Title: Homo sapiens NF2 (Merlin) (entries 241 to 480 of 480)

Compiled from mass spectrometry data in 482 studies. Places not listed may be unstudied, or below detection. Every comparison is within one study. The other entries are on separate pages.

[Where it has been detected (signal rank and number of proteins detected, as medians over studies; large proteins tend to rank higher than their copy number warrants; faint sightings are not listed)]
- DLD-1 cells — #4700 of 9300 (2 studies, 4500 to 5000)
- PSN1 cells — #4700 of 8900 (1 study)
- white matter — #4100 of 6900 (1 study)
- IMR-90 cells — #4300 of 7500 (1 study)
- U1 cells (Homo sapiens with Human immunodeficiency virus 1) — #4000 of 6400 (1 study)
- differentiated neural progenitor cells — #3800 of 5900 (1 study)
- endothelial colony forming cells — #4500 of 8300 (1 study)
- prostate cancer cells — #4900 of 9600 (1 study)
- liver — #4300 of 7500 (2 studies, 4200 to 4300)
- Panc 10.05 cells — #3700 of 5500 (1 study)
- iPSC-derived microglia — #4000 of 6500 (1 study)
- iPSC-derived cardiomyocytes — #4600 of 8500 (2 studies, 3500 to 5700)
- Mast97 cells — #4700 of 8700 (1 study)
- low-grade serous ovarian carcinoma cell lines — #3700 of 5500 (1 study)
- QBI-293 cells — #4200 of 7000 (1 study)
- aortic smooth muscle cells — #3700 of 5300 (1 study)
- VCaP cells — #4200 of 7100 (1 study)
- gastric cancer cell lines — #4400 of 7500 (1 study)
- HAP1 cells — #4300 of 7200 (8 studies, middle half 3800 to 4600)
- Ishikawa cells — #4200 of 6800 (1 study)
- prostate cancer organoids — #4300 of 7100 (1 study)
- Huh7 cells — #4500 of 7600 (7 studies, 3400 to 6600)
- HMy2.C1R cells — #4500 of 7700 (1 study)
- A549-hACE2 cells (Homo sapiens with Severe acute respiratory syndrome coronavirus 2) — #4200 of 6700 (1 study)
- A549-hACE2 cells — #4200 of 6700 (1 study)
- breast tumor — #4200 of 6700 (1 study)
- NCI-H2030 cells — #4600 of 7900 (1 study)
- LNCaP cells — #4100 of 6300 (3 studies, 3800 to 4700)
- liver sinusoidal endothelial cells — #4300 of 6800 (1 study)
- EBC-1 cells — #4400 of 7100 (1 study)
- pancreatic tumor — #4800 of 8200 (2 studies, 4600 to 4900)
- breast — #4000 of 5900 (1 study)
- iPSC-derived midbrain progenitor cells — #4300 of 6700 (1 study)
- MD55A3 cells — #4600 of 7700 (1 study)
- MV4-11 cells — #4500 of 7400 (3 studies, 4500 to 4600)
- MAST109 cells — #5000 of 8700 (1 study)
- T-REx-293 cells — #5000 of 8900 (1 study)
- T47D cells — #4400 of 6900 (1 study)
- iPSC-derived neurons — #4400 of 6900 (3 studies, 3100 to 4800)
- Huh7 cells (Homo sapiens with Severe acute respiratory syndrome coronavirus 2) — #4700 of 7600 (1 study)
- Jurkat cells — #4800 of 8100 (4 studies, 3200 to 5700)
- 293T cells — #4700 of 7600 (1 study)
- 293T cells (Homo sapiens with Severe acute respiratory syndrome coronavirus 2) — #4700 of 7600 (1 study)
- WM239A cells — #4600 of 7200 (1 study)
- MCF7 cells — #4800 of 7800 (11 studies, middle half 4100 to 5000)
- SEM cells — #4900 of 8100 (1 study)
- patient-derived tumoroids — #4500 of 6600 (1 study)
- Huh7 cells (Homo sapiens with MERS coronavirus) — #4500 of 6900 (1 study)
- cultured cancer cells — #5000 of 8300 (1 study)
- peripheral blood mononuclear cells — #4400 of 6300 (1 study)
- MEG-01 cells — #4800 of 7400 (1 study)
- iPSC-derived dopaminergic neurons — #5200 of 8800 (1 study)
- metastatic pancreatic ductal adenocarcinoma tumor — #4700 of 7000 (1 study)
- ovarian tumor — #5300 of 8900 (1 study)
- microglia — #4800 of 7200 (1 study)
- induced pluripotent stem cells — #4900 of 7700 (3 studies, 2500 to 5400)
- OPM-2 cells — #5100 of 8100 (1 study)
- KM12 cells — #4700 of 6700 (1 study)
- skin organoid epidermis — #4800 of 7100 (1 study)
- LNCaP AI cells — #4700 of 6700 (1 study)
- lung — #5700 of 9800 (2 studies, 5400 to 6000)
- SW620 cells — #5100 of 7900 (1 study)
- COR-L24 cells — #5400 of 8500 (1 study)
- Flp-In 293 cells — #5100 of 7700 (1 study)
- KYSE-270 cells — #5400 of 8300 (1 study)
- lymphoma cell lines — #5800 of 9100 (1 study)
- NCI-H660 cells — #6000 of 9500 (1 study)
- LP-1 cells — #5600 of 8100 (1 study)
- HepG2 cells — #5600 of 8200 (4 studies, 2100 to 6100)
- SK-MEL-2 cells — #5600 of 8000 (1 study)
- colorectal tumor — #6400 of 10000 (1 study)
- SW1463 cells — #6000 of 8600 (1 study)
- Merkel cell carcinoma xenograft tumor (Homo sapiens with Mus musculus) — #7100 of 11000 (1 study)

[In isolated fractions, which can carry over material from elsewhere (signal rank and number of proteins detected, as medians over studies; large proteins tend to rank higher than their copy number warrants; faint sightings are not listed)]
- PANC-1 cells, extracellular vesicles — #240 of 2500 (1 study)
- iPSC-derived astrocytes, extracellular vesicles — #450 of 3600 (1 study)
- glioma cells, extracellular vesicles — #240 of 980 (1 study)
- iPSC-derived astrocytes, extracellular vesicles (Homo sapiens with JC polyomavirus) — #550 of 3600 (1 study)
- ARPE-19 cells, early endosomes — #520 of 2600 (1 study)
- LAPC-4 cells, extracellular vesicles — #840 of 5600 (1 study)
- glioblastoma cells, mitochondria-associated membranes — #1100 of 7500 (1 study)
- trophectoderm stem cells, extracellular vesicles — #670 of 2300 (1 study)
- fibroblasts, organelles — #1200 of 6700 (1 study)
- fibroblasts, organelles (Homo sapiens with Murine respirovirus) — #1200 of 6700 (1 study)
- foreskin fibroblasts, nucleus — #990 of 4500 (1 study)
- nasal epithelial cells, mucus — #1100 of 4000 (1 study)
- U2OS cells, mitochondrial membranes — #1000 of 3600 (1 study)
- HEK293 cells, chromatin — #1200 of 4500 (1 study)
- bronchial epithelial cells, mucus — #1200 of 4000 (1 study)
- fibroblasts, nucleus — #1600 of 6600 (1 study)
- fibroblasts, nucleus (Homo sapiens with Murine respirovirus) — #1700 of 6600 (1 study)
- A549 cells, early endosomes (Homo sapiens with Influenza A virus) — #1900 of 7400 (1 study)

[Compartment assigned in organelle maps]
- plasma membrane (UniProt gives cell projection and filopodium membrane) — MRC-5 cells, fibroblasts, HFFF2 cells, U2OS cells, SGBS preadipocytes, THP-1 cells, A549 cells

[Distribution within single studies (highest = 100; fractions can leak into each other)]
- kidney cancer cell lines 100, central nervous system cancer cell lines 89, soft tissue cancer cell lines 78, endometrium cancer cell lines 78, down to pleura cancer cell lines 17
- BT-549 cells 100, HCC1954 cells 81, HCC1937 cells 76, HCC1569 cells 70, down to LCC2 cells 41
- HCC1143 cells 100, MDA-MB-157 cells 96, BT-20 cells 88, HCC1419 cells 74, down to T47D cells 48
- BT-549 cells 100, MDA-MB-453 cells 65, MDA-MB-468 cells 65, HCC1937 cells 60, down to MDA-MB-231 cells 36
- hepatic stellate cells 100, liver sinusoidal endothelial cells 37, Kupffer cells 16, hepatocytes 11
- foreskin fibroblasts 100, induced pluripotent stem cells 33, embryoid bodies 31
- RKO cells 100, HT-29 cells 95, induced pluripotent stem cells 56
- foreskin fibroblasts 100, embryoid bodies 41, embryonic stem cells 37
- foreskin fibroblasts 100, embryoid bodies 54, embryonic stem cells 44
- TALL-104 cells 100, ALL-PO cells 81, MOLT-16 cells 75, TMD5 cells 70, down to TANOUE cells 42
- SU.86.86 cells 100, COR-L24 cells 18, KYSE-270 cells 14, TT cells 9
- white adipose tissue 100, adipocytes 12
- U2OS cells 100, RPE1 cells 58, HEK293T cells 28, HCT116 cells 28
- HLF cells 100, HLE cells 92, PH5CH hepatocytes 65, SNU-387 cells 60, down to Hep3B cells 15
- NCI-H1975 cells 100, SK-MEL-147 cells 80, BLM cells 48, LPS141 cells 45, down to K562 cells 12
- MIA PaCa-2 cells 100, PANC-1 cells 87, SW1990 cells 74, Panc 10.05 cells 28, down to AsPC-1 cells 14
- U2OS cells 100, GAMG cells 57, A549 cells 55, HEK293 cells 23, down to K562 cells 3
- HLF cells 100, HLE cells 93, PH5CH-LTm cells 66, PH5CH cells 65, down to Hep3B cells 15
- GIN31 cells membranes 100, astrocytes membranes 72, GIN8 cells membranes 47, GIN28 cells membranes 31
- SK-OV-3 cells 100, JHOC-5 cells 72, ES-2 cells 70, CaOV3 cells 54, down to A2780 cells 10

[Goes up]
- human 22Rv1 prostate cancer cells vs human RWPE-1 benign prostate epithelial cells; 22Rv1 prostate cancer cells vs benign RWPE-1 cells, both in MEM: quantified only in 22Rv1 (n=3)
- large extracellular vesicles isolated from blood plasma of healthy adults; 7 days storage vs immediate processing, citrate tube: quantified only in Citrate 7 d (n=3)
- primary normal human bronchial epithelial cells (NHBE) grown in culture; DZNep vs vehicle, mock-infected: 1.9-fold (n=6)
- primary normal human bronchial epithelial cells (NHBE) grown in culture; DZNep vs vehicle, SARS-CoV infected: 1.8-fold (n=6)
- primary normal human bronchial epithelial cells (NHBE) grown in culture; DZNep vs vehicle, SARS-CoV-2 infected: 2-fold (n=6)
- human BT-549 breast cancer cells vs human MCF-10A breast epithelial cells; BT-549 triple-negative breast cancer cells vs non-tumorigenic MCF-10A cells: 1.8-fold (n=9)
- human HMC3 microglial cells; narciclasine (24 h) vs DMSO: 1.6-fold (n=3)
- human hTERT RPE-1 retinal pigment epithelial cells; ionizing radiation-induced senescence vs proliferating cells: 1.7-fold (n=4)
- induced hepatocytes differentiated from human iPSCs in culture vs human induced pluripotent stem cells; induced hepatocytes vs iPSCs, both control: 1.6-fold (n=5)
- human hiPSC-derived Ngn2-induced neurons vs human hiPSCs; Ngn2-induced neurons (18 days) vs hiPSCs: 6.7-fold (n=2)
- H9 human embryonic stem cells differentiating into induced neurons by NGN2 induction; day 4 vs day 0 of neuronal differentiation: 1.8-fold (n=2)
- H9 human embryonic stem cells differentiating into induced neurons by NGN2 induction; day 6 vs day 0 of neuronal differentiation: 2.2-fold (n=2)
- H9 human embryonic stem cells differentiating into induced neurons by NGN2 induction; day 8 vs day 0 of neuronal differentiation: 1.4-fold (n=2)
- H9 human embryonic stem cells differentiating into induced neurons by NGN2 induction; day 10 vs day 0 of neuronal differentiation: 1.8-fold (n=2)
- H9 human embryonic stem cells differentiating into induced neurons by NGN2 induction; day 12 vs day 0 of neuronal differentiation: 2.5-fold (n=2)
- human iPSC-derived cells carrying doxycycline-inducible NGN2, cultured feeder-free; day 7 of neuronal induction vs undifferentiated iPSCs: 2.3-fold (n=3)
- human iPSC-derived cells carrying doxycycline-inducible NGN2, cultured feeder-free; day 14 of neuronal induction vs undifferentiated iPSCs: 2.4-fold (n=3)
- human induced pluripotent stem cells differentiated into keratinocytes in culture; day 17 of differentiation vs day 0: 1.7-fold (n=5)
- human KOLF2.1J iPSCs differentiated into neurons in culture; day 3 of neuronal differentiation vs undifferentiated iPSCs: 1.7-fold (n=5)
- human KOLF2.1J iPSCs differentiated into neurons in culture; day 7 of neuronal differentiation vs undifferentiated iPSCs: 1.6-fold (n=5)
- human KOLF2.1J iPSCs differentiated into neurons in culture; day 10 of neuronal differentiation vs undifferentiated iPSCs: 2.4-fold (n=5)
- human KOLF2.1J iPSCs differentiated into neurons in culture; day 14 of neuronal differentiation vs undifferentiated iPSCs: 3.3-fold (n=5); this study has 2 more such comparisons
- human Ff-I01 iPSCs differentiated into hepatocyte-like cells in 2D culture; day 4 of differentiation vs day 0 iPSCs: 2.4-fold (n=2)
- human Ff-I01 iPSCs differentiated into hepatocyte-like cells in 2D culture; day 7 of differentiation vs day 0 iPSCs: 4.1-fold (n=3)
- human Ff-I01 iPSCs differentiated into hepatocyte-like cells in 2D culture; day 9 of differentiation vs day 0 iPSCs: 4.4-fold (n=3)
- human Ff-I01 iPSCs differentiated into hepatocyte-like cells in 2D culture; day 11 of differentiation vs day 0 iPSCs: 4.2-fold (n=3); this study has 3 more such comparisons
- human LNCaP prostate cancer cells vs human RWPE-1 benign prostate epithelial cells; LNCaP prostate cancer cells vs benign RWPE-1 cells, both in MEM: quantified only in LNCaP (n=3)
- human MDA-MB-435 cells; CPYPP (10 µM, 24 h) vs untreated: 1.7-fold (n=2)
- human PC3 prostate cancer cells vs human RWPE-1 benign prostate epithelial cells; PC3 prostate cancer cells vs benign RWPE-1 cells, both in MEM: quantified only in PC3 (n=3)
- human ReNcell neural stem cells differentiated into neurons; day 8 vs day 0 of neuronal induction, 2D culture: 1.6-fold (n=2)
- human ReNcell neural stem cells differentiated into neurons; day 18 vs day 0 of neuronal induction, 2D culture: 1.7-fold (n=2)
- human ReNcell neural stem cells differentiated into neurons; day 8 vs day 0 of neuronal induction, 3D culture: 1.4-fold (n=2)
- human ReNcell neural stem cells differentiated into neurons; day 18 vs day 0 of neuronal induction, 3D culture: 1.3-fold (n=2)
- human induced pluripotent stem cell-derived retinal pigment epithelium monolayers; 12 h after enzymatic dissociation vs undissociated monolayer: 1.5-fold (n=3)
- human induced pluripotent stem cell-derived retinal pigment epithelium monolayers; 48 h after enzymatic dissociation vs undissociated monolayer: 1.6-fold (n=3)
- human RPE1 cells arrested in G1 with palbociclib; enlarged cells vs contact-inhibited cells, both in palbociclib for 6 days: 1.4-fold (n=3)
- human U251 glioblastoma cells under continuous temozolomide treatment; temozolomide for 6 days vs untreated: 1.5-fold (n=5)
- human UM-Chor1 chordoma cells expressing Cas9; TBXT-inhibiting DARPin D4 vs control DARPin E3_5, both with non-targeting sgRNA: 1.6-fold (n=3)
- human UM-Chor1 chordoma cells expressing Cas9; TBXT-inhibiting DARPin D4 vs control DARPin E3_5, both with IGFBP3 knockout: 1.8-fold (n=3)
- human WI-38 fibroblast cells; aging vs control: 1.5-fold

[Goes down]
- human A375 melanoma cells; CR-1-31-B (10 nM, 36 h) vs DMSO: 1.7-fold (n=4)
- BRAF-inhibitor-resistant human A375R melanoma cells selected with PLX4032; CR-1-31-B (10 nM, 36 h) vs DMSO: 1.7-fold (n=4)
- chromatin fraction of human BLaER1 cells; 24 h after induction vs uninduced, both DMSO vehicle: quantified only in 0 h DMSO (n=3)
- concentrated conditioned medium of human bone marrow-derived multipotent stromal cells cultured in serum-free medium; IFN-gamma vs untreated: quantified only in untreated (n=4)
- cultured human cells (FamC set); Torin plus ATR inhibitor vs Torin alone: 1.3-fold (n=4)
- adipocytes differentiated in culture from stromal vascular fraction cells of human subcutaneous adipose tissue; rosiglitazone vs solvent control: 1.8-fold (n=7)
- human HEK293T cells; cysteine-free medium vs complete medium (24 h): 2.3-fold (n=4)
- human HFF-1 foreskin fibroblasts; HCMV infection (72 h) vs mock, in ZAP knockout cells: 1.6-fold (n=4)
- human HT-1080 fibrosarcoma cells; miR-940 overexpression vs control pre-miR transfection: quantified only in control miR (n=4)
- human HT-1080 fibrosarcoma cells; RSL3 vs vehicle (DMSO): 1.4-fold (n=3)
- human Huh7 hepatoma cells; MERS-CoV infection (24 h) vs mock: 1.5-fold (n=3)
- human induced pluripotent stem cells 201B7 vs human dermal fibroblasts HDF1388 in culture; iPSC 201B7 vs parental dermal fibroblasts: 2.8-fold (n=3)
- small extracellular vesicles from the supernatant of human iPSC-derived astrocytes; JC polyomavirus infection (day 21) vs mock infection: 2-fold (n=4)
- small extracellular vesicles from the supernatant of human iPSC-derived astrocytes; TNFα and IL-1β stimulation (14 days) vs unstimulated: 1.9-fold (n=5)
- human K029A melanoma cells; chronic BRAF-inhibitor resistant vs parental, both DMSO-treated: 3.7-fold (n=3)
- immortalized human KM155C25 skeletal muscle satellite cells; differentiation day 2 (48 h) vs proliferating myoblasts (day -1): 1.3-fold (n=3)
- immortalized human KM155C25 skeletal muscle satellite cells; differentiation day 3 (72 h) vs proliferating myoblasts (day -1): 1.4-fold (n=3)
- immortalized human KM155C25 skeletal muscle satellite cells; differentiation day 4 (96 h) vs proliferating myoblasts (day -1): 1.5-fold (n=3)
- human MCF7 breast cancer cells; tamoxifen-resistant (TAMR) vs parental, both serum-starved and unstimulated: 1.5-fold (n=3)
- human PaTu-8902 pancreatic cancer cells; 5 uM brequinar (7 days) vs DMSO: 1.5-fold (n=3)
- primary human retinal endothelial cells; miR-143 mimic vs scrambled control miRNA: 1.6-fold (n=4)
- human THP-1 cells; Semliki Forest virus infection vs mock: 1.6-fold (n=4)

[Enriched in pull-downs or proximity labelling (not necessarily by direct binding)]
- streptavidin pull-downs from human 16HBE bronchial epithelial cells; CAR-BirA BioID vs control construct: quantified only in CAR-BirA (n=4)
- PhastID proximity-labeling streptavidin pull-downs from human A549 cells; wild-type KRAS PhastID pull-down vs no-bait control: 25-fold (n=3)
- PhastID proximity-labeling streptavidin pull-downs from human A549 cells; KRAS G12D PhastID pull-down vs no-bait control: 4.2-fold (n=3)
- streptavidin pull-downs of biotinylated proteins from CD9-knockout human A549 lung epithelial cells; CD9-TurboID vs cytosolic TurboID, 30 min biotin: 2.2-fold (n=3)
- streptavidin pull-downs of biotinylated proteins from CD9-knockout human A549 lung epithelial cells; CD9-TurboID vs cytosolic TurboID, 60 min biotin: 6.5-fold (n=3)
- streptavidin pull-downs of biotinylated proteins from CD9-knockout human A549 lung epithelial cells; CD9-TurboID vs cytosolic TurboID, 240 min biotin: 10-fold (n=3)
- streptavidin pull-downs of biotinylated proteins from human ARPE-19 cells stably expressing BirA* fusions; TMEM98-BirA* pull-down vs BirA* alone: 2-fold (n=3)
- streptavidin pull-downs from human cultured cells expressing BirA*-Flag fusions; PHB2-BirA*-Flag pull-down vs BirA*-Flag alone: 4.6-fold (n=3)
- streptavidin pull-downs of biotinylated proteins from human T-REx Flp-In HEK293 cells expressing Flag-miniTurbo; miniTurbo-NEDD4-1 proximity labeling vs miniTurbo alone: 3.7-fold (n=2)
- Strep-Tactin pull-downs of SH-tagged bait proteins from tetracycline-induced human T-REx HEK293 Flp-In cells; YAP1 pull-down vs GFP alone pull-down: quantified only in YAP1 untreated (n=3)
- streptavidin pull-downs from human Flp-In T-REx HEK293 cells expressing BirA* fusion proteins, treated with tetracycline and biotin; EPHB6-BirA*-FLAG pull-down vs YFP-BirA*-FLAG control: quantified only in EPHB6 bait (n=3)
- streptavidin pull-downs of miniTurbo proximity labelling in human Flp-In T-REx 293 cells; LYN-miniTurbo pull-down vs GFP-miniTurbo, both DMSO: 3.9-fold (n=3)
- endogenous immunopurifications from human HEK293A cells; YAP1 antibody IP in parental cells vs YAP1 antibody IP in YAP1 knockout cells: 680-fold (n=3)
- pull-downs from the cytoplasmic fraction of DSP-crosslinked human HEK293-F cells; anti-CCT3 IP vs mock IgG IP, cytoplasmic fraction: quantified only in cytoplasm CCT3 (n=4)
- streptavidin pull-downs from human HEK293T cells; miniTurbo-CSNK1G1 (30 min biotin) vs miniTurbo-V5 alone (60 min biotin): quantified only in CK1γ1 bait (n=3)
- streptavidin pull-downs from human HEK293T cells; miniTurbo-CSNK1G3 (30 min biotin) vs miniTurbo-V5 alone (60 min biotin): quantified only in CK1γ3 bait (n=3)
- streptavidin pull-downs from human HEK293T (Flp-In T-REx 293) cells with tetracycline-induced expression of the biotin ligase BirA*, grown with biotin; PSMA4-BirA* pull-down vs BirA* alone: 2.5-fold (n=4)
- BioID streptavidin pull-downs from human HEK293T cells; TRMT112-BirA* pull-down vs BirA* alone: quantified only in TRMT112 WT (n=5)
- BioID streptavidin pull-downs from human HEK293T cells; TRMT112-BirA* pull-down vs eGFP-BirA*: quantified only in TRMT112 WT (n=5)
- Virotrap particle anti-FLAG pull-downs from human HEK293T cells; PXN full-length pull-down vs eDHFR control: quantified only in PXN full-length (n=3)
- Virotrap particle anti-FLAG pull-downs from human HEK293T cells; PXN N-terminal proteoform pull-down vs eDHFR control: quantified only in PXN proteoform (n=3)
- streptavidin pull-downs from human HEK293 T-REx cells expressing BirA*-FLAG fusions, induced with tetracycline and treated with biotin; EPHA2-BirA*-FLAG BioID vs YFP-BirA*-FLAG control: quantified only in EPHA2 BioID (n=3)
- streptavidin pull-downs of biotinylated proteins from human HEK293 T-REx cells expressing miniTurboID-V5; PRICKLE3 miniTurboID vs miniTurboID alone: 3.3-fold (n=5)
- streptavidin pull-downs from human HLF hepatocellular carcinoma cells expressing doxycycline-induced BirA-tagged proteins; BirA-alpha-catenin pull-down vs BirA empty vector: 3.5-fold (n=3)
- anti-FLAG pull-downs from human umbilical vein endothelial cells (HUVECs) transduced with adenovirus; FLAG-TAZ S89A pull-down vs GFP control pull-down: 21-fold (n=3)
- anti-FLAG pull-downs from human umbilical vein endothelial cells (HUVECs) transduced with adenovirus; FLAG-YAP S127A pull-down vs GFP control pull-down: 33-fold (n=3)
- streptavidin pull-downs of biotinylated proteins from human Jurkat T cells; Kv1.3-TurboID fusion pull-down vs non-TurboID control pull-down: quantified only in Kv1.3-TurboID (n=3)
- streptavidin BioID pull-downs from human LX-2 hepatic stellate cells; BirA-YAP pull-down vs BirA empty: 7.6-fold (n=3)
- streptavidin BioID pull-downs from human LX-2 hepatic stellate cells; BirA-TAZ pull-down vs BirA empty: 5.9-fold (n=3)
- streptavidin pull-downs of biotin-phenol-labelled proteins from human M10G meningioma cells with doxycycline-induced Merlin-APEX2 constructs; wild-type Merlin-APEX2 vs cytoplasm-localized APEX2 control: quantified only in Merlin WT (n=3)
- BioID streptavidin pull-downs from human melanoma cells; MCAM-BirA*-HA pull-down vs Lyn11-BirA*-HA pull-down: 3.1-fold (n=3)
- streptavidin pull-downs from a human pancreatic cell line (KP4, Suit-2 or h6c7) expressing BirA* constructs; BirA*-KRasG12V pull-down vs BirA* alone, cells on plastic dishes: 11-fold (n=3)
- nucleic acid affinity pull-downs from lysates of human THP-1 cells; poly(I:C) vs poly(C): quantified only in poly(I:C) (n=4)

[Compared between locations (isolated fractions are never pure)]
- Homo sapiens A549 cells; late vs early endosomes, infected without amphotericin B: 2.6-fold lower (n=3)
- Homo sapiens; fibroblasts vs iPSCs: 3-fold higher (n=3)
- Homo sapiens; foreskin fibroblasts vs H9 embryonic stem cells: 2.7-fold higher (n=3)
- Homo sapiens; foreskin fibroblasts vs HS980 embryonic stem cells: 2.3-fold higher (n=3)
- Homo sapiens foreskin fibroblasts; nuclear vs cytoplasmic fraction, mock-infected: 8.2-fold higher (n=3)
- Homo sapiens; hepatic stellate cells vs hepatocytes: 9.6-fold higher (n=3)
- Homo sapiens; HepG2 cells vs PH5CH hepatocytes: 3.6-fold lower (n=3)
- Homo sapiens; HT-29 cells vs iPSCs: 1.6-fold higher (n=3)
- extracellular vesicles from conditioned medium of human Jurkat cells; 100,000 g pellet vs 10,000 g pellet: 1.8-fold higher (n=3)
- Homo sapiens; RKO cells vs iPSCs: 1.6-fold higher (n=3)
- Homo sapiens trophectoderm stem cells; extracellular vesicles vs whole cell lysate: 25-fold higher (n=6)

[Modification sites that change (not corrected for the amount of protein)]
- K364 ubiquitination (diGly remnant on lysine) (P35240): human SH-SY5Y cells; CCNF knockout vs wild type: 1.7-fold higher (n=4)
- K533 ubiquitination (GlyGly-Lys) (P35240): human A549-ACE2 cells; SARS-CoV-2 infection (24 h) vs mock: 2.9-fold higher (n=4)
- K533 ubiquitination (diGly remnant on lysine) (P35240): human SH-SY5Y cells; CCNF knockout vs wild type: 2.1-fold higher (n=4)
- S10 phosphorylation (P35240): human ML-1 cells; 10% serum (10 min) vs untreated: 3-fold lower (n=4)
- S10 phosphorylation (P35240): human RPE1 epithelial cells; DYRK1B-SFB overexpression (doxycycline, 36 h) vs DYRK1B control line: 2.3-fold lower (n=2)
- S13 phosphorylation (P35240): human BL-2 Burkitt lymphoma cells; 30 min anti-IgM stimulation vs unstimulated, both with DMSO solvent: 1.5-fold higher (n=2)
- S13 phosphorylation (P35240): human RPE-1 retinal pigment epithelial cells; kinase-dead DYRK1A(K188R)-SFB vs wild-type DYRK1A-SFB overexpression: 1.4-fold higher (n=4)
- S13 phosphorylation (P35240): human SW-480 colorectal adenocarcinoma cells; LB-100 (4 µM, 12 h) vs untreated: 1.6-fold higher (n=4)
- S518 phosphorylation (P35240): washed blood platelets from healthy adult volunteers; CRP-XL (10 µg/ml, 5 min) vs resting: 1.8-fold higher (n=5)
- S518 phosphorylation (P35240): human primary CD8+ T cells; prostaglandin E2 vs untreated: 11-fold higher (n=5)
- S518 phosphorylation (P35240): human OVCAR5 ovarian cancer cells; cisplatin for 24 h vs untreated, V5 control cells: 2.8-fold lower (n=4)
- S518 phosphorylation (P35240): differentiated human SGBS adipocytes at day 12; 2 µM rosiglitazone vs solvent control: 1.6-fold lower (n=4)
- S518 phosphorylation (P35240): human skin-derived mast cells cultured from skin; SCF (30 min) vs untreated: 2.4-fold higher (n=3)
- S518 phosphorylation (P35240): human skin-derived mast cells cultured from foreskin tissue; SCF (30 min) vs untreated: 2.4-fold higher (n=3)
- S518 phosphorylation (P35240): human pluripotent stem cells differentiating into cerebral organoids; 4 days vs 0 min of differentiation: 1.6-fold higher (n=4)
- S518 phosphorylation (P35240): human pluripotent stem cells differentiating into cerebral organoids; 8 days vs 0 min of differentiation: 1.7-fold higher (n=4)
- S518 phosphorylation (P35240): human U251 glioblastoma cells; 10 µM L41 (72 h) vs untreated: 2.1-fold lower (n=4)
- S571 phosphorylation (P35240): human PANC-1 pancreatic carcinoma cells; vvDD-IL2 vaccinia virus infection vs mock: 1.4-fold higher (n=4)
- S572 phosphorylation (P35240): human PANC-1 pancreatic carcinoma cells; vvDD-IL2 vaccinia virus infection vs mock: 1.4-fold higher (n=4)
- S587 phosphorylation (P35240): human cardiac myocytes (HCM) in culture; 10% serum (10 min) vs untreated: 2.7-fold lower (n=4)
- T581 phosphorylation (P35240): human ML-1 cells; 10% serum (10 min) vs untreated: 2.2-fold higher (n=4)
- T581 phosphorylation (P35240): human PANC-1 pancreatic carcinoma cells; vvDD-IL2 vaccinia virus infection vs mock: 2.1-fold higher (n=4)